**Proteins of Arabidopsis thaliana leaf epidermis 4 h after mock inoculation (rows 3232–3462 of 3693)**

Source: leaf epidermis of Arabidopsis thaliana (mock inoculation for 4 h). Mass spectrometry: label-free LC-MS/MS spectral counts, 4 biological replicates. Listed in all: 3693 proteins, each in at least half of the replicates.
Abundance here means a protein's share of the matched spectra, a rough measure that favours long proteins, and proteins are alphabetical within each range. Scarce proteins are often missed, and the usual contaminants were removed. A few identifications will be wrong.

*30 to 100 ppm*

| Symbol | Accession | Name |
| --- | --- | --- |
| ABCB28 | Q8LPQ6 | ABC transporter B family member 28 |
| ACA1 | Q37145 | Calcium-transporting ATPase 1 |
| AHP2 | Q9ZNV8 | Histidine-containing phosphotransfer protein 2 |
| ALY1 | Q8L773 | THO complex subunit 4A |
| AP5M | Q8W0Z6 | AP-5 complex subunit mu |
| APR2 | P92981 | 5'-adenylylsulfate reductase 2, chloroplastic |
| APT3 | Q9SUW2 | Adenine phosphoribosyltransferase 3 |
| ARID3 | Q940Y3 | AT-rich interactive domain-containing protein 3 |
| ASB1 | Q42565 | Anthranilate synthase beta subunit 1, chloroplastic |
| ASN1 | P49078 | Asparagine synthetase [glutamine-hydrolyzing] 1 |
| At1g04680 | Q940Q1 | Probable pectate lyase 1 |
| At1g06900 | F4HNU6 | Nardilysin-like |
| At1g11330 | Q9SXB8 | G-type lectin S-receptor-like serine/threonine-protein kinase At1g11330 |
| At1g14210 | AT1G14210 | Ribonuclease T2 family protein |
| At1g17330 | AT1G17330 | Metal-dependent phosphohydrolase |
| At1g21400 | Q9LPL5 | 2-oxoisovalerate dehydrogenase subunit alpha 1, mitochondrial |
| At1g24300 | AT1G24300 | GYF domain-containing protein |
| At1g34750 | Q9S9Z7 | Probable protein phosphatase 2C 10 |
| At1g35220 | AT1G35220 | unknown protein |
| At1g44835 | AT1G44835 | YbaK/aminoacyl-tRNA synthetase-associated domain |
| At1g44920 | AT1G44920 | unknown protein |
| At1g55160 | AT1G55160 | unknown protein |
| At1g55890 | Q9LG23 | Small ribosomal subunit protein mS78 (rPPR3a) |
| At1g66130 | AT1G66130 | NAD(P)-binding Rossmann-fold superfamily protein |
| At1g71480 | AT1G71480 | Nuclear transport factor 2 (NTF2) family protein |
| At1g71840 | AT1G71840 | transducin family protein / WD-40 repeat family protein |
| At1g75170 | AT1G75170 | Sec14p-like phosphatidylinositol transfer family protein |
| At1g76020 | AT1G76020 | Thioredoxin superfamily protein |
| At2g03820 | AT2G03820 | nonsense-mediated mRNA decay NMD3 family protein |
| At2g04940 | AT2G04940 | scramblase-related |
| At2g15320 | AT2G15320 | Leucine-rich repeat (LRR) family protein |
| At2g18330 | AT2G18330 | AAA-type ATPase family protein |
| At2g19680 | AT2G19680 | Mitochondrial ATP synthase subunit G protein |
| At2g22400 | AT2G22400 | S-adenosyl-L-methionine-dependent methyltransferases superfamily protein |
| At2g25280 | AT2G25280 | Protein MEMO1 |
| At2g25510 | AT2G25510 | unknown protein |
| At2g27290 | AT2G27290 | Protein of unknown function (DUF1279) |
| At2g28430 | AT2G28430 | unknown protein |
| At2g31060 | AT2G31060 | elongation factor family protein |
| At2g31725 | AT2G31725 | Eukaryotic protein of unknown function (DUF842) |
| At2g34970 | AT2G34970 | Trimeric LpxA-like enzyme |
| At2g36145 | AT2G36145 | unknown protein |
| At2g38810 | Q9SII0 | Probable histone H2A variant 2 |
| At2g39630 | AT2G39630 | Nucleotide-diphospho-sugar transferases superfamily protein |
| At2g40730 | AT2G40730 | Protein kinase family protein with ARM repeat domain |
| At2g41040 | Q0WPT7 | Uncharacterized methyltransferase At2g41040, chloroplastic |
| At2g41490 | AT2G41490 | UDP-glcnac-adolichol phosphate glcnac-1-p-transferase |
| At2g44790 | O80517 | Uclacyanin-2 |
| At3g01590 | AT3G01590 | Galactose mutarotase-like superfamily protein |
| At3g01980 | AT3G01980 | NAD(P)-binding Rossmann-fold superfamily protein |
| At3g04010 | AT3G04010 | O-Glycosyl hydrolases family 17 protein |
| At3g04830 | AT3G04830 | Protein prenylyltransferase superfamily protein |
| At3g07010 | Q9M8Z8 | Probable pectate lyase 8 |
| At3g07300 | AT3G07300 | NagB/RpiA/CoA transferase-like superfamily protein |
| At3g07460 | AT3G07460 | Protein of unknown function, DUF538 |
| At3g18580 | AT3G18580 | Nucleic acid-binding, OB-fold-like protein |
| At3g20680 | AT3G20680 | Domain of unknown function (DUF1995) |
| At3g21400 | AT3G21400 | unknown protein |
| At3g47590 | AT3G47590 | alpha/beta-Hydrolases superfamily protein |
| At3g52610 | AT3G52610 | unknown protein |
| At3g53470 | AT3G53470 | unknown protein |
| At3g55600 | AT3G55600 | Membrane fusion protein Use1 |
| At3g62010 | AT3G62010 | unknown protein |
| At4g00165 | Q8RW93 | Putative lipid-binding protein At4g00165 |
| At4g01290 | AT4G01290 | unknown protein |
| At4g10280 | AT4G10280 | RmlC-like cupins superfamily protein |
| At4g12230 | AT4G12230 | alpha/beta-Hydrolases superfamily protein |
| At4g12770 | Q0WQ57 | Auxilin-related protein 2 |
| At4g13550 | AT4G13550 | triglyceride lipases |
| At4g17560 | Q8W463 | Large ribosomal subunit protein bL19cz |
| At4g18250 | AT4G18250 | receptor serine/threonine kinase, putative |
| At4g18970 | Q93YW8 | GDSL esterase/lipase At4g18970 |
| At4g22530 | AT4G22530 | S-adenosyl-L-methionine-dependent methyltransferases superfamily protein |
| At4g23680 | AT4G23680 | Polyketide cyclase/dehydrase and lipid transport superfamily protein |
| At4g24805 | AT4G24805 | S-adenosyl-L-methionine-dependent methyltransferases superfamily protein |
| At4g28740 | AT4G28740 | FUNCTIONS IN: molecular_function unknown |
| At4g29670 | Q8LCT3 | Thioredoxin-like 2-2, chloroplastic |
| At4g39840 | AT4G39840 | unknown protein |
| At5g03370 | AT5G03370 | acylphosphatase family |
| At5g07360 | AT5G07360 | Amidase family protein |
| At5g08160 | AT5G08160 | serine/threonine protein kinase 3 |
| At5g12240 | AT5G12240 | unknown protein |
| At5g13260 | AT5G13260 | unknown protein |
| At5g13720 | AT5G13720 | Uncharacterized protein At5g13720 |
| At5g14240 | AT5G14240 | Thioredoxin superfamily protein |
| At5g14540 | AT5G14540 | Protein of unknown function (DUF1421) |
| At5g14680 | AT5G14680 | Adenine nucleotide alpha hydrolases-like superfamily protein |
| At5g19485 | AT5G19485 | transferases |
| At5g20400 | AT5G20400 | 2-oxoglutarate (2OG) and Fe(II)-dependent oxygenase superfamily protein |
| At5g28740 | AT5G28740 | Tetratricopeptide repeat (TPR)-like superfamily protein |
| At5g35180 | AT5G35180 | Protein of unknown function (DUF1336) |
| At5g35680 | AT5G35680 | Nucleic acid-binding, OB-fold-like protein |
| At5g45490 | Q9FHI7 | Probable disease resistance protein At5g45490 |
| At5g48490 | AT5G48490 | Bifunctional inhibitor/lipid-transfer protein/seed storage 2S albumin superfamily protein |
| At5g58800 | Q9LUX9 | Probable NAD(P)H dehydrogenase (quinone) FQR1-like 3 |
| At5g62140 | AT5G62140 | unknown protein |
| At5g66550 | AT5G66550 | Maf-like protein |
| At5g66590 | AT5G66590 | CAP (Cysteine-rich secretory proteins, Antigen 5, and Pathogenesis-related 1 protein) superfamily protein |
| At5g66675 | Q8GW16 | UPF0496 protein At5g66675 |
| At5g66720 | Q9LVQ8 | Probable protein phosphatase 2C 80 |
| ATG8A | Q8LEM4 | Autophagy-related protein 8a |
| ATS3A | Q681K2 | Embryo-specific protein ATS3A |
| B'DELTA | Q9ZQY6 | Serine/threonine protein phosphatase 2A 55 kDa regulatory subunit B' delta isoform |
| BAK1 | Q94F62 | BRASSINOSTEROID INSENSITIVE 1-associated receptor kinase 1 |
| BGLU23 | Q9SR37 | Beta-glucosidase 23 |
| BHLH3 | O23487 | Transcription factor bHLH3 |
| CAT9 | Q9C5D6 | Cationic amino acid transporter 9, chloroplastic |
| CBP60B | Q9FKL6 | Calmodulin-binding protein 60 B |
| CBSCBS2 | Q9CAR3 | SNF1-related protein kinase regulatory subunit gamma-1-like |
| CCS | Q9LD47 | Copper chaperone for superoxide dismutase, chloroplastic/cytosolic |
| CKS1 | O23249 | Cyclin-dependent kinases regulatory subunit 1 |
| COPT6 | Q8GWP3 | Copper transporter 6 |
| COQ3 | O49354 | Ubiquinone biosynthesis O-methyltransferase, mitochondrial |
| CSD3 | Q9FK60 | Superoxide dismutase [Cu-Zn] 3 |
| CSP4 | Q38896 | Cold shock domain-containing protein 4 |
| CYP71B15 | Q9LW27 | Bifunctional dihydrocamalexate synthase/camalexin synthase |
| DAD1 | Q39080 | Dolichyl-diphosphooligosaccharide--protein glycosyltransferase subunit DAD1 |
| DEK4 | F4K4Y5 | DEK domain-containing chromatin-associated protein 4 |
| DELTA-OAT | Q9FNK4 | Ornithine aminotransferase, mitochondrial |
| DER1 | Q8VZU9 | Derlin-1 |
| DHAPRD | Q9SCX9 | Glycerol-3-phosphate dehydrogenase [NAD(+)] 1, chloroplastic |
| ECH | Q8LEK2 | Golgi apparatus membrane protein-like protein ECHIDNA |
| ECI2 | O23299 | Enoyl-CoA delta isomerase 2, peroxisomal |
| EGY1 | Q949Y5 | Probable zinc metalloprotease EGY1, chloroplastic |
| ERABP1 | P33487 | Auxin-binding protein 1 |
| ERDJ2B | F4JIN3 | DnaJ protein ERDJ2B |
| EXPA6 | Q38865 | Expansin-A6 |
| FACE1 | Q8RX88 | CAAX prenyl protease 1 homolog |
| FAD6 | P46312 | Omega-6 fatty acid desaturase, chloroplastic |
| FAX2 | Q94A32 | Protein FATTY ACID EXPORT 2, chloroplastic |
| FPS1 | Q09152 | Farnesyl pyrophosphate synthase 1, mitochondrial |
| FTRA1 | Q9FHL4 | Ferredoxin-thioredoxin reductase subunit A1, chloroplastic |
| FTSH11 | Q9FGM0 | ATP-dependent zinc metalloprotease FTSH 11, chloroplastic/mitochondrial |
| FTSH3 | Q84WU8 | ATP-dependent zinc metalloprotease FTSH 3, mitochondrial |
| FTSHI5 | F4J3N2 | Probable inactive ATP-dependent zinc metalloprotease FTSHI 5, chloroplastic |
| FUT4 | Q9SJP2 | Probable fucosyltransferase 4 |
| GAMMA-ADR | Q84K16 | AP-1 complex subunit gamma-1 |
| GASA1 | P46689 | Gibberellin-regulated protein 1 |
| GASA14 | Q9LFR3 | Gibberellin-regulated protein 14 |
| GAT1 | Q9SEU7 | Thioredoxin M3, chloroplastic |
| GLN1-1 | Q56WN1 | Glutamine synthetase cytosolic isozyme 1-1 |
| GNL1 | Q9FLY5 | ARF guanine-nucleotide exchange factor GNL1 |
| GNTI | Q9XGM8 | Alpha-1,3-mannosyl-glycoprotein 2-beta-N-acetylglucosaminyltransferase |
| GPP1 | F4JTE7 | (DL)-glycerol-3-phosphatase 1, mitochondrial |
| GRP3 | Q9SL15 | Glycine-rich protein 3 |
| GSDA | Q94BU8 | Guanosine deaminase |
| GSTU18 | Q9FUS9 | Glutathione S-transferase U18 |
| GYRBC | Q9SS38 | DNA gyrase subunit B, chloroplastic |
| HMGB4 | Q42344 | High mobility group B protein 4 |
| HMGCL | O81027 | Hydroxymethylglutaryl-CoA lyase, mitochondrial |
| HOL3 | Q6AWU6 | Probable thiol methyltransferase 2 |
| IAN9 | F4HT21 | Immune-associated nucleotide-binding protein 9 |
| ICP55 | F4HZG9 | Intermediate cleaving peptidase 55, mitochondrial |
| INVB | Q9SW48 | Probable alkaline/neutral invertase B |
| ISA2 | Q8L735 | Isoamylase 2, chloroplastic |
| LECRK44 | O81291 | L-type lectin-domain containing receptor kinase IV.4 |
| LHCA6 | Q8LCQ4 | Photosystem I chlorophyll a/b-binding protein 6, chloroplastic |
| LIL3.1 | Q9SYX1 | Light-harvesting complex-like protein 3 isotype 1, chloroplastic |
| LIP2 | Q9SXP7 | Octanoyltransferase LIP2, mitochondrial |
| LIP5 | Q9SZ15 | Protein HOMOLOG OF MAMMALIAN LYST-INTERACTING PROTEIN 5 |
| LOX1 | Q06327 | Linoleate 9S-lipoxygenase 1 |
| LSM6A | Q9M1Z3 | Sm-like protein LSM6A |
| LTD | Q8VY88 | Protein LHCP TRANSLOCATION DEFECT |
| LYSA1 | Q949X7 | Diaminopimelate decarboxylase 1, chloroplastic |
| MDAR4 | Q9LK94 | Monodehydroascorbate reductase 4, peroxisomal |
| MED15A | F4I171 | Mediator of RNA polymerase II transcription subunit 15a |
| MES12 | Q940H7 | Putative methylesterase 12, chloroplastic |
| MLP28 | Q9SSK9 | MLP-like protein 28 |
| MO1 | O81815 | Monooxygenase 1 |
| MSRB3 | Q9M0Z6 | Peptide methionine sulfoxide reductase B3 |
| NAA10 | Q9FKI4 | N-terminal acetyltransferase A complex catalytic subunit NAA10 |
| ndhI | P56755 | NAD(P)H-quinone oxidoreductase subunit I, chloroplastic |
| ndhJ | P56754 | NAD(P)H-quinone oxidoreductase subunit J, chloroplastic |
| NTF2A | Q9FZK4 | Nuclear transport factor 2A |
| OHP1 | O81208 | Light-harvesting complex-like protein OHP1, chloroplastic |
| OTU5 | Q9LYC7 | OVARIAN TUMOR DOMAIN-containing deubiquitinating enzyme 5 |
| OVA4 | Q8RXE9 | Tryptophan--tRNA ligase, chloroplastic/mitochondrial |
| PAB | Q94JY0 | Protein IN CHLOROPLAST ATPASE BIOGENESIS, chloroplastic |
| PAP11 | O81304 | Probable plastid-lipid-associated protein 11, chloroplastic |
| PDS5C | Q8GUP3 | Sister chromatid cohesion protein PDS5 homolog C |
| PDX2 | Q8LAD0 | Probable pyridoxal 5'-phosphate synthase subunit PDX2 |
| PECT1 | Q9ZVI9 | Ethanolamine-phosphate cytidylyltransferase |
| PER17 | Q9SJZ2 | Peroxidase 17 |
| PFD4 | Q9M4B5 | Prefoldin subunit 4 |
| PIP1-3 | Q08733 | Aquaporin PIP1-3 |
| PLC1 | Q39032 | Phosphoinositide phospholipase C 1 |
| PME34 | Q9M3B0 | Probable pectinesterase/pectinesterase inhibitor 34 |
| PME61 | Q9FK05 | Probable pectinesterase/pectinesterase inhibitor 61 |
| PPX1 | P48529 | Serine/threonine-protein phosphatase PP-X isozyme 1 |
| RAD52-2 | Q9FIJ4 | DNA repair RAD52-like protein 2, chloroplastic |
| RAP74 | Q9SU25 | Transcription initiation factor IIF subunit alpha |
| REIL1 | Q8H1G5 | Cytoplasmic 60S subunit biogenesis factor REI1 homolog 1 |
| RIBA1 | P47924 | Bifunctional riboflavin biosynthesis protein RIBA 1, chloroplastic |
| RIBA3 | Q9FN89 | Monofunctional riboflavin biosynthesis protein RIBA 3, chloroplastic |
| RPH1 | Q9ZU82 | Protein RESISTANCE TO PHYTOPHTHORA 1, chloroplastic |
| RPL18 | Q9SX68 | Large ribosomal subunit protein uL18c |
| RPL27C | P51419 | Large ribosomal subunit protein eL27x |
| RPL28A | O82204 | Large ribosomal subunit protein eL28z |
| RPL31A | Q9SLL7 | Large ribosomal subunit protein eL31z |
| RPL37A | Q8LFH7 | Large ribosomal subunit protein eL37z |
| RPP8 | Q8W4J9 | Disease resistance protein RPP8 |
| RPS11C | P42733 | Small ribosomal subunit protein uS17x |
| rps19 | P56808 | Small ribosomal subunit protein uS19c |
| RPS3A | Q9SIP7 | Small ribosomal subunit protein uS3z |
| RRA3 | Q9LN62 | Arabinosyltransferase RRA3 |
| RS31 | P92964 | Serine/arginine-rich splicing factor RS31 |
| RTNLB8 | Q9SS37 | Reticulon-like protein B8 |
| SAE2 | Q9SJT1 | SUMO-activating enzyme subunit 2 |
| SDR3a | O80713 | Short-chain dehydrogenase reductase 3a |
| SEC23E | Q9LUG1 | Protein transport protein SEC23 E |
| SKL2 | O82290 | Probable inactive shikimate kinase like 2, chloroplastic |
| SPS2 | Q76FS5 | Solanesyl diphosphate synthase 2, chloroplastic |
| SQS1 | P53799 | Squalene synthase 1 |
| SS3 | F4IAG2 | Starch synthase 3, chloroplastic/amyloplastic |
| STN8 | Q9LZV4 | Serine/threonine-protein kinase STN8, chloroplastic |
| SUMO2 | Q9FLP6 | Small ubiquitin-related modifier 2 |
| SYCO | F4IPY2 | Cysteine--tRNA ligase, chloroplastic/mitochondrial |
| SYNO | O48593 | Asparagine--tRNA ligase, chloroplastic/mitochondrial |
| TH1 | Q5M731 | Thiamine biosynthetic bifunctional enzyme TH1, chloroplastic |
| TMK4 | Q9LK43 | Receptor-like kinase TMK4 |
| TOM40-1 | Q9LHE5 | Mitochondrial import receptor subunit TOM40-1 |
| TTM3 | Q9SIY3 | Triphosphate tunnel metalloenzyme 3 |
| UEV1A | Q93YP0 | Ubiquitin-conjugating enzyme E2 variant 1A |
| UGT71C4 | Q9LML6 | Flavonol 3-O-glucosyltransferase UGT71C4 |
| UGT73C6 | Q9ZQ95 | UDP-glycosyltransferase 73C6 |
| UGT74F2 | O22822 | UDP-glycosyltransferase 74F2 |
| UGT87A1 | O64732 | UDP-glycosyltransferase 87A1 |
| URH1 | Q9SJM7 | Uridine nucleosidase 1 |
| UXS1 | Q8VZC0 | UDP-glucuronic acid decarboxylase 1 |
| VHA-d2 | Q9LHA4 | V-type proton ATPase subunit d2 |
| VPS20.1 | Q8GXN6 | Vacuolar protein sorting-associated protein 20 homolog 1 |